UNC13D (Protein unc-13 homolog D), Homo sapiens [Q70J99] (entries 1 to 184 of 368)

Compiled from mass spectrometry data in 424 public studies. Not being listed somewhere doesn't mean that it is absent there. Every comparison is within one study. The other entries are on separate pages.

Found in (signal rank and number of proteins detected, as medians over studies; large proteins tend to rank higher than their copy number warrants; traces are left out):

high-grade glioma | #140 of 3500 (2 studies, 77 to 210)
platelets | #140 of 3100 (7 studies, 110 to 770)
blood platelets | #130 of 2600 (4 studies, 110 to 320)
skin mast cells | #170 of 2900 (1 study)
skin-derived mast cells | #200 of 4100 (1 study)
adipose tissue mast cells | #190 of 3000 (1 study)
Mono-Mac-6 cells | #300 of 6000 (1 study)
MM6 cells | #340 of 5900 (1 study)
TEX cells | #450 of 6800 (1 study)
blood neutrophils | #330 of 3500 (10 studies, middle half 270 to 470)
ME-1 cells | #440 of 5800 (1 study)
peripheral blood AML blasts | #470 of 5500 (1 study)
white blood cells | #290 of 2100 (2 studies, 190 to 390)
neutrophils | #340 of 2900 (5 studies, 240 to 1500)
cerebral thrombus | #150 of 530 (1 study)
AML blasts | #490 of 5800 (2 studies, 470 to 510)
SNU-C5 cells (Homo sapiens with Escherichia coli) | #660 of 9100 (1 study)
peripheral blood leukemia cells | #530 of 5600 (3 studies, 480 to 680)
low-grade serous ovarian cancer cells | #410 of 3400 (1 study)
low-density neutrophils | #410 of 3200 (1 study)
PLB-985 cells | #560 of 5900 (1 study)
OCI-AML3 cells | #560 of 5100 (2 studies, 400 to 720)
SNU-C5 cells | #710 of 8000 (1 study)
BxPC-3 cells | #470 of 3300 (3 studies, 470 to 1200)
peripheral blood mononuclear cells | #640 of 5900 (5 studies, 280 to 1500)
UT-7 cells | #650 of 5900 (1 study)
SET-2 cells | #660 of 5900 (1 study)
OCI-AML2 cells | #680 of 6100 (1 study)
SW1990 cells | #740 of 7000 (1 study)
QH cells | #530 of 3500 (1 study)
HEL92.1.7 cells | #700 of 5800 (1 study)
MFM223 and MDA-MB-231 cells | #770 of 6900 (1 study)
leukocytes | #280 of 880 (1 study)
KG-1a cells | #740 of 6000 (1 study)
CD34+ bone marrow cells | #610 of 4100 (1 study)
sputum | #490 of 2600 (1 study)
vertebra bone marrow | #720 of 5400 (1 study)
CD34+ hematopoietic stem/progenitor cells | #840 of 7000 (1 study)
SKM-1 cells | #800 of 6000 (1 study)
PL-21 cells | #820 of 5700 (1 study)
bronchoalveolar lavage fluid | #740 of 4600 (1 study)
ML-2 cells | #830 of 5800 (1 study)
KG-1 cells | #860 of 6000 (1 study)
Panc 10.05 cells | #830 of 5500 (1 study)
HL-60 cells | #750 of 4500 (6 studies, 510 to 3200)
MDA-MB-231-LM2 cells | #860 of 5600 (1 study)
SU.86.86 cells | #1000 of 7900 (1 study)
Kasumi-1 cells | #840 of 5000 (2 studies, 680 to 1000)
acute myeloid leukemia cells | #790 of 4300 (1 study)
EOL-1 cells | #980 of 5900 (1 study)
LM2 cells | #1100 of 7400 (1 study)
monocytes (Homo sapiens with Zika virus) | #700 of 2800 (1 study)
MOLT-4 cells | #980 of 5600 (2 studies, 930 to 1000)
pelvis | #970 of 5400 (1 study)
AML cells | #1000 of 5800 (4 studies, 980 to 1800)
blood | #810 of 3400 (1 study)
memory T cells | #1100 of 5500 (1 study)
thrombus | #600 of 1800 (2 studies, 300 to 900)
fibroblastic foci | #770 of 2700 (1 study)
pelvis bone marrow | #1100 of 5500 (1 study)
vertebra | #1100 of 5700 (1 study)
KBM-7 cells | #1300 of 7500 (1 study)
SK-BR-3 cells | #1100 of 5600 (3 studies, 650 to 1200)
MOLT-16 cells | #890 of 3400 (1 study)
SIG-M5 cells | #1200 of 5800 (1 study)
thymus | #870 of 3100 (1 study)
MV4-11 cells | #1300 of 6700 (5 studies, 820 to 2300)
MOLM-13 cells | #1100 of 4800 (4 studies, 780 to 2200)
naive T cells | #1200 of 5400 (1 study)
EGI-1 cells | #1200 of 5800 (1 study)
CD4+ T cells | #1400 of 7700 (3 studies, 1200 to 1700)
MEG-01 cells | #1400 of 7300 (2 studies, 970 to 1800)
peripheral blood leukocytes | #1000 of 4100 (1 study)
monocytes | #880 of 2900 (4 studies, 750 to 950)
occipital artery | #1100 of 4200 (1 study)
BT-20 cells | #1500 of 8100 (1 study)
CD4+CCR6+ T cells | #1200 of 5000 (1 study)
NB4 cells | #1200 of 4900 (2 studies, 890 to 1600)
leukemic stem/progenitor cells | #1500 of 7800 (1 study)
SKOV3-IP1 cells | #1400 of 6300 (1 study)
U937 cells | #1300 of 5800 (5 studies, 1000 to 2000)
bone marrow | #1100 of 3800 (2 studies, 1000 to 1200)
triple-negative breast cancer cells | #850 of 2300 (1 study)
temporal cortex | #1300 of 5300 (1 study)
conventional CD4+ T cells | #990 of 3000 (1 study)
MDA-MB-231 cells | #1200 of 4500 (33 studies, middle half 970 to 1700)
CD3+ T cells | #1000 of 3100 (1 study)
umbilical cord blood | #880 of 2200 (1 study)
mobilized peripheral blood CD34+ cells | #1700 of 8300 (1 study)
PEER cells | #1100 of 3400 (1 study)
CCRF-CEM cells | #1200 of 3600 (1 study)
HSB-2 cells | #1100 of 3300 (1 study)
K562 cells | #1500 of 5900 (23 studies, middle half 1200 to 2100)
ALL-SIL cells | #1100 of 3300 (1 study)
RERF-LC-KJ cells | #1100 of 3300 (1 study)
OE33 cells | #1300 of 4600 (2 studies, 1100 to 1500)
gingival crevicular fluid | #590 of 880 (1 study)
regulatory T cells | #1100 of 3100 (1 study)
OCI-AML5 cells | #1600 of 5900 (1 study)
LOUCY cells | #1200 of 3600 (1 study)
HEL cells | #1500 of 5500 (1 study)
P12-ICHIKAWA cells | #1200 of 3300 (1 study)
bone marrow leukemic blasts | #970 of 2200 (1 study)
T cells | #1300 of 3700 (7 studies, 1100 to 1800)
intermediate monocytes | #1400 of 4100 (1 study)
LM3 cells | #1600 of 5300 (1 study)
cancer cell lines | #1800 of 6600 (1 study)
gingival crevicular fluid (Homo sapiens with microbial community) | #1100 of 2500 (1 study)
activated CD4+ T cells | #1300 of 3400 (1 study)
surgical drain fluid | #910 of 1700 (1 study)
AsPC-1 cells | #1800 of 6700 (1 study)
NCI-H1568 cells | #1900 of 7200 (1 study)
retinal pigment epithelium | #1900 of 7100 (1 study)
KGN cells | #1400 of 3800 (2 studies)
Jurkat cells | #1800 of 6300 (14 studies, middle half 1400 to 2000)
CD8+ CAR-T cells | #1800 of 6400 (1 study)
CD8+ T cell clones | #1200 of 2800 (1 study)
ECRF24 cells | #1400 of 3300 (1 study)
THP-1 cells | #1800 of 5900 (12 studies, middle half 1400 to 2200)
mural thrombus | #980 of 1700 (1 study)
H460 cells | #1900 of 6500 (1 study)
pancreatic cancer cells | #1900 of 6300 (1 study)
U2OS cells | #1900 of 6400 (15 studies, middle half 1700 to 2800)
CD8+ T cells | #1200 of 2600 (3 studies, 1200 to 1900)
lung microvascular endothelial cells | #1600 of 4600 (1 study)
SCaBER cells | #1800 of 5400 (1 study)
CD4+ CAR-T cells | #1800 of 5100 (1 study)
drain fluid | #970 of 1500 (1 study)
induced regulatory T cells | #1500 of 3500 (1 study)
amnion | #1200 of 2100 (1 study)
U1 cells (Homo sapiens with Human immunodeficiency virus 1) | #2100 of 6400 (1 study)
SD-1 cells | #2000 of 5700 (1 study)
brain | #1800 of 4900 (2 studies, 440 to 3300)
ERα-CALUX cells | #1800 of 4700 (1 study)
skull | #1700 of 4200 (2 studies, 1700 to 1800)
granulosa cells | #1800 of 4600 (3 studies, 1300 to 3400)
H292 cells | #1200 of 1700 (1 study)
glioblastoma | #1800 of 4100 (2 studies, 170 to 3500)
urine | #1400 of 2300 (1 study)
MDA-MB-468 cells | #2100 of 5600 (5 studies, 1800 to 3000)
NALM-6 cells | #2600 of 8100 (1 study)
MUTZ-3 cells | #1900 of 4200 (1 study)
spleen | #1700 of 3200 (1 study)
H1975 cells | #1700 of 3000 (1 study)
JHOC-5 cells | #2500 of 6900 (2 studies, 2300 to 2700)
NCI-H1650 cells | #1800 of 3300 (1 study)
intestine | #1500 of 2600 (1 study)
RS4;11 cells | #2300 of 5800 (1 study)
tonsil | #2200 of 5000 (1 study)
skull bone marrow | #2000 of 4300 (1 study)
DLD-1 cells | #2200 of 5200 (6 studies, 1800 to 2400)
T-ALL cells | #2200 of 4800 (2 studies, 1200 to 3100)
MCF-7 cells | #2600 of 6800 (14 studies, middle half 2100 to 4700)
placenta barrier model | #2600 of 7000 (1 study)
monocyte-derived macrophages | #2400 of 5700 (5 studies, 2000 to 3300)
pleura | #2400 of 5500 (1 study)
mature monocyte-derived dendritic cells | #2000 of 3800 (1 study)
trophoblast stem cells | #2300 of 5200 (2 studies, 1000 to 3700)
A549-ACE2 cells | #2600 of 6000 (2 studies, 2500 to 2600)
CFPAC-1 cells | #1600 of 2300 (1 study)
hematopoietic stem cells | #2000 of 3500 (1 study)
iPSC-derived microglia | #2800 of 6700 (2 studies, 1800 to 3700)
HPAF-II cells | #2400 of 4900 (1 study)
urothelial cells | #2900 of 7500 (1 study)
melanoma | #2900 of 7300 (1 study)
Capan-2 cells | #2400 of 4900 (1 study)
macrophages | #2100 of 3600 (2 studies, 2000 to 2200)
urothelial cells (Homo sapiens with BK polyomavirus) | #3000 of 7500 (1 study)
T47D cells | #2700 of 5700 (4 studies, 1900 to 3700)
placental villi (Homo sapiens with Zika virus) | #2000 of 3200 (1 study)
lung tumor | #2800 of 6600 (3 studies, 1700 to 4600)
placental villi | #2000 of 3200 (1 study)
dermal lymphatic endothelial cells | #2400 of 4600 (1 study)
NCI-H292 cells | #2700 of 6000 (1 study)
A549-ACE2 cells (Homo sapiens with Severe acute respiratory syndrome coronavirus 2) | #2800 of 6000 (2 studies, 2600 to 3000)
AGS cells | #2900 of 6400 (2 studies, 2200 to 3600)
A549-ACE2 cells (Homo sapiens with Severe acute respiratory syndrome-related coronavirus) | #2700 of 5700 (1 study)
HPB-ALL cells | #2100 of 3200 (1 study)
colon | #2800 of 5800 (2 studies, 1100 to 4400)
monocyte-derived mature dendritic cells | #2300 of 3900 (1 study)
mature monocyte-derived dendritic cells (Homo sapiens with human herpesvirus 2) | #2300 of 3800 (1 study)
BT-474 cells | #3300 of 7700 (2 studies, 2800 to 3800)
MCF7 and T47D cells | #3200 of 7400 (1 study)
metastatic pancreatic ductal adenocarcinoma tumor | #3100 of 7000 (1 study)